Title: AFT1 – Iron-regulated transcriptional activator AFT1 in Saccharomyces cerevisiae

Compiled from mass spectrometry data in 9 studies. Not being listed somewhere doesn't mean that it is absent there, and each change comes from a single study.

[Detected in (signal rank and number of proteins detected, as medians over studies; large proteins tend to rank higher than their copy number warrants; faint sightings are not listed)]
- cultured cells | no. 2400 of 3500 (2 studies, 2200 to 2700)

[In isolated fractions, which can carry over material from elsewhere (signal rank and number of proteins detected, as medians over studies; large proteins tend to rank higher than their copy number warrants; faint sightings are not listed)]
- cultured cells, chromatin | no. 1000 of 4600 (1 study)

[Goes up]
- Saccharomyces cerevisiae cells grown in synthetic complete glucose medium | ups1Δ vs wild type | 2.7x (n=4)

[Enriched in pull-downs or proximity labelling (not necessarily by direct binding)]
- pull-downs with DNA baits from soluble protein extracts of wild-type Saccharomyces cerevisiae cells | telomeric DNA bait vs control DNA bait pull-down | quantified only in telomere bait (n=4)

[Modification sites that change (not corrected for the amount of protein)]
- S181 phosphorylation (P22149): Saccharomyces cerevisiae wild-type cells grown in synthetic dextrose complete medium | nitrogen starvation vs exponential growth, wild type | 1.7x higher (n=6)
- S181 phosphorylation (P22149): Saccharomyces cerevisiae BY4741 cells | starvation vs exponential growth | 1.6x lower (n=2)
- S32 phosphorylation (P22149): Saccharomyces cerevisiae cells grown in SD medium | 8 days of starvation vs exponential growth, both untreated | quantified only in day 8 untreated (n=3)
- S32 phosphorylation (P22149): Saccharomyces cerevisiae BY4741 cells | starvation vs exponential growth | 5.3x higher (n=2)
- S56 phosphorylation (P22149): Saccharomyces cerevisiae cells grown in synthetic dextrose complete medium | rapamycin for 1 h vs untreated, in npr1 deletion cells | 1.8x higher (n=3)
- S56 phosphorylation (P22149): Saccharomyces cerevisiae wild-type cells grown in synthetic dextrose complete medium | nitrogen starvation vs exponential growth, wild type | 1.7x higher (n=6)
- S578 phosphorylation (P22149): Saccharomyces cerevisiae wild-type cells grown in synthetic dextrose complete medium | nitrogen starvation vs exponential growth, wild type | 3.9x lower (n=6)
- S579 phosphorylation (P22149): Saccharomyces cerevisiae wild-type cells grown in synthetic dextrose complete medium | nitrogen starvation vs exponential growth, wild type | 6.3x lower (n=6)
- S612 phosphorylation (P22149): Saccharomyces cerevisiae wild-type cells grown in synthetic dextrose complete medium | nitrogen starvation vs exponential growth, wild type | 2x lower (n=6)
- S612 phosphorylation (P22149): Saccharomyces cerevisiae BY4741 cells | starvation vs exponential growth | 4.3x higher (n=2)